== Pms2 (Mismatch repair endonuclease PMS2), Mus musculus ==

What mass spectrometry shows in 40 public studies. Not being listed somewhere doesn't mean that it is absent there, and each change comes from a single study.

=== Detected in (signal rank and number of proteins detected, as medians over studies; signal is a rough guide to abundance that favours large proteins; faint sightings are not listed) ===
C2C12 cells | no. 540 of 7200 (1 study)
peritoneal fluid | no. 100 of 160 (1 study)
muscle stem cells | no. 1200 of 6900 (1 study)
B cells | no. 1700 of 7500 (1 study)
induced regulatory T cells | no. 1600 of 3800 (1 study)
blood progenitor cells | no. 3300 of 8300 (1 study)
spermatogonia | no. 2700 of 4600 (1 study)
T cells | no. 3700 of 7400 (1 study)
lymph node T cells | no. 3700 of 7000 (1 study)
cytotoxic T cells | no. 3800 of 6600 (3 studies, 3800 to 4600)
B16-F10 cells | no. 4000 of 7400 (1 study)
embryonic fibroblasts | no. 4500 of 8400 (2 studies, 3600 to 5400)
anterior presomitic mesoderm | no. 4300 of 7500 (1 study)
IMG microglial cells | no. 4500 of 8300 (1 study)
CD4+ T cells | no. 4200 of 7100 (3 studies, 3700 to 4700)
activated B cells | no. 4500 of 7800 (2 studies, 4100 to 4800)
MH22a cells | no. 4100 of 6300 (1 study)
CD8+ T cells | no. 4300 of 7100 (5 studies, 3600 to 4800)
embryo head | no. 4400 of 7400 (1 study)
Hepa 1-6 cells | no. 4700 of 7800 (1 study)
somites | no. 4700 of 7500 (1 study)
posterior presomitic mesoderm | no. 4700 of 7400 (1 study)
embryonic stem cells | no. 4400 of 6400 (3 studies, 4200 to 4900)
ML-1 cells | no. 4700 of 7100 (1 study)
Th2 cells | no. 4800 of 7200 (2 studies, 4600 to 4900)

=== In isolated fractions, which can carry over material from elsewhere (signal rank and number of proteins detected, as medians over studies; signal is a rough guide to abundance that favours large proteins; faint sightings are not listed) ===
C2C12 cells, cytoplasm | no. 730 of 6900 (1 study)

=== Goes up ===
activated vs naive — primary B cells from mouse lymph nodes — 3.9x (n=3)
LPS and IL-4 (24 h) vs naive — CD19+ B cells sorted from lymph nodes of adult C57BL/6 mice — 2.7x (n=3)

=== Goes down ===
CYLD-deficient vs wild-type, day 4 of reprogramming — mouse embryonic fibroblasts and early iPSC colonies during reprogramming with Yamanaka factors — 3x (n=3)
tirapazamine-resistant subline (kept in 5 µM tirapazamine) vs parental line — mouse MH22a hepatoma cells — 1.3x (n=3)
zygotene vs leptotene spermatocytes — sorted male germ cells from mouse testis — 1.8x (n=3)
early pachytene vs zygotene spermatocytes — sorted male germ cells from mouse testis — 2.7x (n=3)

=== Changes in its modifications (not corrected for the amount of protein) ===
S471 phosphorylation (P54279): pilocarpine-induced status epilepticus vs mock treatment, both 4 h after, diazepam given to both — hippocampus of adult male C57BL/6N mice — 1.4x higher (n=4)
S477 phosphorylation (P54279): HBSS starvation (1 h) vs fed DMEM, in ULK1-re-expressing cells — ULK1/ULK2 double knockout mouse embryonic fibroblasts — 1.6x lower (n=5)
S569 phosphorylation (P54279): pilocarpine-induced status epilepticus vs mock treatment, both 24 h after, diazepam given to both — hippocampus of adult male C57BL/6N mice — 1.3x lower (n=4)